Effect of 35 °C versus 25 °C germination on dark-grown cowpea (Vigna unguiculata) seeds at 80% water

Soaked cowpea seeds were germinated for 24 h in darkness with water at 80% of seed dry weight, at either 35 °C or 25 °C. Temperature controls the speed of germination and of reserve mobilisation. Seeds with a radicle under 5 mm were analysed by GC–MS.

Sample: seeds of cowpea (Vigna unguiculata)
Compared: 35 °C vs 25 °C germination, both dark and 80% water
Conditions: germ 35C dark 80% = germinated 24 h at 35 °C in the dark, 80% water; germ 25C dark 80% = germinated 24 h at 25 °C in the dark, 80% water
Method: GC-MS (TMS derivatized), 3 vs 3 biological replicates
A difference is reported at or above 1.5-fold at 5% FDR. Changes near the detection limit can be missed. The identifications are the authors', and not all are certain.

Of 128 compounds compared, 58 were higher and 10 lower in “germ 35C dark 80%” than in “germ 25C dark 80%”.

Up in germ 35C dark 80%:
compound	fold
FA 20:1	340000x
Methionine sulfoxide	75000x
2-Aminobutyric acid	12000x
Fructose	20x
Glucose	9x
Serine	8.6x
Sorbitol	7.8x
Alanine	7.3x
Glyceric acid	7.2x
Gluconic acid	6.5x
Malonic acid	6.4x
Lysine	6.1x
Isoleucine	6.1x
Aminomalonic acid	6x
Valine	5.4x
Leucine	5.2x
3-Aminoisobutanoic acid	4.6x
O-Acetylserine	4.5x
Proline	4.3x
Methionine	4.2x
Threonine	4x
Glycerol	4x
Monostearin	3.9x
Xylose	3.8x
Threitol	3.8x
Arachidic acid	3.8x
Galactosylglycerol	3.7x
Glycine	3.7x
scyllo-Inositol	3.5x
Maltose	3.3x
beta-Alanine	3.2x
MG 18:2	3.2x
Dehydroascorbic acid	3x
myo-Inositol	2.8x
Arabinose	2.7x
Asparagine	2.6x
Phosphate	2.5x
Phenylalanine	2.4x
Glutamic acid	2.4x
Rhamnose	2.3x
Threonic acid lactone	2.3x
MG 16:0	2.3x
Mannose	2.3x
Xylitol	2.3x
S-Adenosylmethionine	2.2x
Sucrose	2.2x
Putrescine	2.1x
Urea	2.1x
Threonic acid	2x
Glycerol 3-phosphate	1.8x
Tyrosine	1.8x
4-Hydroxyproline	1.7x
4-O-Methyl-myo-inositol	1.7x
Pipecolic acid	1.7x
Fumaric acid	1.7x
Trehalose	1.6x
Erythritol	1.6x
Succinic acid	1.6x

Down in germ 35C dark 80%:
compound	fold
Stachyose	200000000x
Digalactosylglycerol	13x
Galactinol	8.3x
Raffinose	5.3x
Deoxypentitol	5x
Epicatechin	2.9x
Xanthine	2.8x
2-Oxoglutaric acid	2.7x
Cysteine	2.2x
Catechin	2.1x

At 35 °C, stachyose is not detected, and raffinose, galactinol and digalactosylglycerol are lower, while glucose, fructose and many free amino acids are higher. This points to faster breakdown of raffinose-family sugars and storage reserves. Seeds at 25 °C with only 80% water appear less advanced in germination, so much of this difference reflects germination progress rather than a specific heat response.